== Drosophila melanogaster PlexA Plexin A, isoform A [Q9V491] ==

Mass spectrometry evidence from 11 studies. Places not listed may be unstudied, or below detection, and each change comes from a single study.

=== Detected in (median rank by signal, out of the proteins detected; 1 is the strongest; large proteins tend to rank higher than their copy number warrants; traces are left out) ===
- head — #1200 of 5300 (3 studies, 730 to 1400)
- embryo — #980 of 1600 (1 study)
- midgut — #1300 of 2400 (1 study)
- prepupa — #2200 of 6900 (1 study)
- flight muscle — #1400 of 2200 (1 study)
- larva — #2500 of 5100 (2 studies, 2400 to 2600)
- testis — #3400 of 5700 (1 study)

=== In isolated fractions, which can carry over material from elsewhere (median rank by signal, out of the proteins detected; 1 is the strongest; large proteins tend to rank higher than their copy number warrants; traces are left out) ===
- brain, mitochondria — #450 of 2000 (1 study)

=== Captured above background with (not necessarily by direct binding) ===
- Golgi Mgat2-TurboID vs lacZ without TurboID — NeutrAvidin pull-downs of biotinylated proteins from fat body of Drosophila melanogaster larvae 6 h after wing imaginal disc ablation — quantified only in Golgi Mgat2-TurboID (n=3)
- cytosolic V5-TurboID vs lacZ without TurboID — NeutrAvidin pull-downs of biotinylated proteins from fat body of Drosophila melanogaster larvae 6 h after wing imaginal disc ablation — quantified only in cytosolic V5-TurboID (n=3)
- Golgi Mgat2-TurboID vs lacZ without TurboID — NeutrAvidin pull-downs of biotinylated proteins from fat body of Drosophila melanogaster larvae 0 h after wing imaginal disc ablation — quantified only in Golgi Mgat2-TurboID (n=3)
- Golgi Mgat2-TurboID vs lacZ without TurboID — NeutrAvidin pull-downs of biotinylated proteins from fat body of non-ablated Drosophila melanogaster larvae, sampled at the 0 h time point — 2.4× (n=3)
- Golgi Mgat2-TurboID vs lacZ without TurboID — NeutrAvidin pull-downs of biotinylated proteins from fat body of non-ablated Drosophila melanogaster larvae, sampled at the 6 h time point — 16× (n=3)